SM 20:1;O2/21:0

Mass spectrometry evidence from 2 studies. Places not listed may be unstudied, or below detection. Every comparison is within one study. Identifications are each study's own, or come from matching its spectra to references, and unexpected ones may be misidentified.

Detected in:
liver (Mus musculus) | 1 study
blood plasma (Mus musculus) | 1 study

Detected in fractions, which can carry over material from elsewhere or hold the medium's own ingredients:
skeletal muscle, mitochondria (Mus musculus) | 1 study